**Protein content of abdominal subcutaneous adipose tissue from non-obese human adults (rows 1–202 of 1618)**

Abdominal subcutaneous fat was taken from non-obese adults who were having elective abdominal surgery for benign conditions. They served as controls in a study of severe obesity and bariatric surgery. Tissue was homogenized, the lipid layer was removed, and twelve highly abundant serum proteins were depleted before label-free LC-MS/MS.

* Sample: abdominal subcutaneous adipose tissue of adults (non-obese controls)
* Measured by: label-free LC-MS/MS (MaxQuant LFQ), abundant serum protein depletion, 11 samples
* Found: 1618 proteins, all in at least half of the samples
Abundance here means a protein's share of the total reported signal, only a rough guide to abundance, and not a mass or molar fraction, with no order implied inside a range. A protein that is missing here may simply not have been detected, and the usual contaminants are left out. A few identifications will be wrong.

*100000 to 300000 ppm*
* HBA1, Hemoglobin subunit alpha
* HBB, Hemoglobin subunit beta

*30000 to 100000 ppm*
* VIM, Vimentin

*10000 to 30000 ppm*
* ACTG1, Actin, cytoplasmic 2
* ADH1B, All-trans-retinol dehydrogenase [NAD(+)] ADH1B
* ANXA2/ANXA2P2, Annexin A2
* FABP4, Fatty acid-binding protein, adipocyte
* GPD1, Glycerol-3-phosphate dehydrogenase [NAD(+)], cytoplasmic
* HBD, Hemoglobin subunit delta
* LUM, Lumican

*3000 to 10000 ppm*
* AHNAK, Neuroblast differentiation-associated protein AHNAK
* AKR1C1, Aldo-keto reductase family 1 member C1
* ALDH2, Aldehyde dehydrogenase, mitochondrial
* ALDOA, Fructose-bisphosphate aldolase A
* ANXA1, Annexin A1
* ANXA5, Annexin A5
* AOC3, Amine oxidase [copper-containing] 3
* CA1, Carbonic anhydrase 1
* CALM3/CALM2/CALM1, Calmodulin-3
* CAT, Catalase
* CAVIN1, Caveolae-associated protein 1
* CBR3, Carbonyl reductase [NADPH] 3
* DCN, Decorin
* EHD2, EH domain-containing protein 2
* ENO1, Alpha-enolase
* FABP5, Fatty acid-binding protein 5
* FASN, Fatty acid synthase
* FHL1, Four and a half LIM domains protein 1
* GAPDH, Glyceraldehyde-3-phosphate dehydrogenase
* GPI, Glucose-6-phosphate isomerase
* GSN, Gelsolin
* LDHA, L-lactate dehydrogenase A chain
* LDHB, L-lactate dehydrogenase B chain
* LGALS1, Galectin-1
* MDH1, Malate dehydrogenase, cytoplasmic
* PEBP1, Phosphatidylethanolamine-binding protein 1
* PLIN1, Perilipin-1
* PLIN4, Perilipin-4
* PPIA, Peptidyl-prolyl cis-trans isomerase A
* PRDX1, Peroxiredoxin-1
* PRDX2, Peroxiredoxin-2
* SOD1, Superoxide dismutase [Cu-Zn]
* TKT, Transketolase
* TPI1, Triosephosphate isomerase
* VCL, Vinculin
* YWHAZ, 14-3-3 protein zeta/delta

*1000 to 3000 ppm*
* ACO1, Cytoplasmic aconitate hydratase
* ACO2, Aconitate hydratase, mitochondrial
* ACSL1, Long-chain-fatty-acid--CoA ligase 1
* ACTC1, Actin, alpha cardiac muscle 1
* ACTN1, Alpha-actinin-1
* ACTN4, Alpha-actinin-4
* ADH5, Alcohol dehydrogenase class-3
* ADIRF, Adipogenesis regulatory factor
* AHSG, Alpha-2-HS-glycoprotein
* AKR1C2, Aldo-keto reductase family 1 member C2
* ALDH1A1, Aldehyde dehydrogenase 1A1
* ALDH9A1, 4-trimethylaminobutyraldehyde dehydrogenase
* ALDOC, Fructose-bisphosphate aldolase C
* AMBP, Protein AMBP
* ANXA6, Annexin A6
* APOA4, Apolipoprotein A-IV
* ATP5F1B, ATP synthase F(1) complex subunit beta, mitochondrial
* BLVRB, Flavin reductase (NADPH)
* C3, Complement C3
* CA2, Carbonic anhydrase 2
* CA3, Carbonic anhydrase 3
* CALR, Calreticulin
* CD36, Platelet glycoprotein 4
* CES1, Liver carboxylesterase 1
* CFL1, Cofilin-1
* CKB, Creatine kinase B-type
* COL6A3, Collagen alpha-3(VI) chain
* CP, Ceruloplasmin
* CRYAB, Alpha-crystallin B chain
* CS, Citrate synthase, mitochondrial
* CTSD, Cathepsin D
* CYB5A, Cytochrome b5
* DECR1, 2,4-dienoyl-CoA reductase [(3E)-enoyl-CoA-producing], mitochondrial
* ECH1, Delta(3,5)-Delta(2,4)-dienoyl-CoA isomerase, mitochondrial
* ECHS1, Enoyl-CoA hydratase, mitochondrial
* EEF1A1/EEF1A1P5, Elongation factor 1-alpha 1
* FAH, Fumarylacetoacetase
* FLNA, Filamin-A
* GC, Vitamin D-binding protein
* GSTP1, Glutathione S-transferase P
* HADH, Hydroxyacyl-coenzyme A dehydrogenase, mitochondrial
* HBG2, Hemoglobin subunit gamma-2
* HPX, Hemopexin
* HSP90AA1, Heat shock protein HSP 90-alpha
* HSP90B1, Endoplasmin
* HSPA5, Endoplasmic reticulum chaperone BiP
* HSPB1, Heat shock protein beta-1
* HSPB6, Heat shock protein beta-6
* HSPG2, Basement membrane-specific heparan sulfate proteoglycan core protein
* IDH1, Isocitrate dehydrogenase [NADP] cytoplasmic
* LAMC1, Laminin subunit gamma-1
* LMNA, Prelamin-A/C
* MB, Myoglobin
* MCAM, Cell surface glycoprotein MUC18
* MDH2, Malate dehydrogenase, mitochondrial
* MGLL, Monoglyceride lipase
* P4HB, Protein disulfide-isomerase
* PARK7, Parkinson disease protein 7
* PDIA3, Protein disulfide-isomerase A3
* PDXK, Pyridoxal kinase
* PFN1, Profilin-1
* PGAM1, Phosphoglycerate mutase 1
* PGK1, Phosphoglycerate kinase 1
* PGM1, Phosphoglucomutase-1
* PRDX3, Thioredoxin-dependent peroxide reductase, mitochondrial
* PRDX6, Peroxiredoxin-6
* PRELP, Prolargin
* RNH1, Ribonuclease inhibitor
* RTN4, Reticulon-4
* S100A11, Protein S100-A11
* S100A4, Protein S100-A4
* S100A6, Protein S100-A6
* SELENBP1, Methanethiol oxidase
* SOD3, Extracellular superoxide dismutase [Cu-Zn]
* SPTAN1, Spectrin alpha chain, non-erythrocytic 1
* SPTBN1, Spectrin beta chain, non-erythrocytic 1
* SRSF1, Serine/arginine-rich splicing factor 1
* TAGLN, Transgelin
* TAGLN2, Transgelin-2
* TLN1, Talin-1
* TMSB4X, Thymosin beta-4
* TPM1, Tropomyosin alpha-1 chain
* TUBA1B, Tubulin alpha-1B chain
* TUBB4B, Tubulin beta-4B chain
* UBA1, Ubiquitin-like modifier-activating enzyme 1
* UGP2, UTP--glucose-1-phosphate uridylyltransferase
* VCP, Transitional endoplasmic reticulum ATPase
* YWHAE, 14-3-3 protein epsilon
* YWHAG, 14-3-3 protein gamma

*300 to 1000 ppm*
* A1BG, Alpha-1B-glycoprotein
* ACAA2, 3-ketoacyl-CoA thiolase, mitochondrial
* ACAT1, Acetyl-CoA acetyltransferase, mitochondrial
* ACOT2, Acyl-coenzyme A thioesterase 2, mitochondrial
* AKR1C3, Aldo-keto reductase family 1 member C3
* ALAD, Delta-aminolevulinic acid dehydratase
* ARHGDIA, Rho GDP-dissociation inhibitor 1
* ATP1A1, Sodium/potassium-transporting ATPase subunit alpha-1
* ATP5F1A, ATP synthase F(1) complex subunit alpha, mitochondrial
* C4B, Complement C4-B
* CALB2, Calretinin
* CAP1, Adenylyl cyclase-associated protein 1
* CAV1, Caveolin-1
* CFB, Complement factor B
* CKM, Creatine kinase M-type
* DBI, Acyl-CoA-binding protein
* DDAH2, Putative hydrolase DDAH2
* DPYSL2, Dihydropyrimidinase-related protein 2
* EIF5A/EIF5AL1, Eukaryotic translation initiation factor 5A-1
* ESD, S-formylglutathione hydrolase
* F2, Prothrombin
* GANAB, Neutral alpha-glucosidase AB
* GDI2, Rab GDP dissociation inhibitor beta
* GLUD1/GLUD2, Glutamate dehydrogenase 1, mitochondrial
* GNAI2, Guanine nucleotide-binding protein G(i) subunit alpha-2
* GNB1, Guanine nucleotide-binding protein G(I)/G(S)/G(T) subunit beta-1
* H2BC4/H2BC12/H2BC13/…, Histone H2B type 1-C/E/F/G/I
* HADHA, Trifunctional enzyme subunit alpha, mitochondrial
* HNRNPA2B1, Heterogeneous nuclear ribonucleoproteins A2/B1
* HSP90AB1, Heat shock protein HSP 90-beta
* HSPA1B/HSPA1A, Heat shock 70 kDa protein 1B
* HSPA8, Heat shock cognate 71 kDa protein
* HSPD1, 60 kDa heat shock protein, mitochondrial
* HSPE1, 10 kDa heat shock protein, mitochondrial
* ITGB1, Integrin beta-1
* ITIH2, Inter-alpha-trypsin inhibitor heavy chain H2
* ITIH4, Inter-alpha-trypsin inhibitor heavy chain H4
* KNG1, Kininogen-1
* LAMA4, Laminin subunit alpha-4
* LAMB2, Laminin subunit beta-2
* LIPE, Hormone-sensitive lipase
* LRP1, Prolow-density lipoprotein receptor-related protein 1
* MAP4, Microtubule-associated protein 4
* ME1, NADP-dependent malic enzyme
* MSN, Moesin
* MYL6, Myosin light polypeptide 6
* MYO1C, Unconventional myosin-Ic
* NID1, Nidogen-1
* NME2/NME2P1, Nucleoside diphosphate kinase B
* PCYOX1, Prenylcysteine oxidase 1
* PGD, 6-phosphogluconate dehydrogenase, decarboxylating
* PKM, Pyruvate kinase PKM
* PLS3, Plastin-3
* PSAP, Prosaposin
* PYGL, Glycogen phosphorylase, liver form
* S100A10, Protein S100-A10
* SLC4A1, Band 3 anion transport protein
* SPTA1, Spectrin alpha chain, erythrocytic 1
* SPTB, Spectrin beta chain, erythrocytic
* TALDO1, Transaldolase
* TGFBI, Transforming growth factor-beta-induced protein ig-h3
* TPM2, Tropomyosin beta chain
* TPM4, Tropomyosin alpha-4 chain
* TXN, Thioredoxin
* UQCRC1, Cytochrome b-c1 complex subunit 1, mitochondrial
* VWF, von Willebrand factor
* YWHAB, 14-3-3 protein beta/alpha

Hemoglobin chains and carbonic anhydrase 1 rank high because adipose tissue holds blood, and the serum depletion step does not remove red-cell proteins. Alongside them are typical adipocyte proteins such as FABP4, GPD1, ADH1B, perilipins 1 and 4 and fatty acid synthase, together with the matrix proteoglycans lumican and decorin.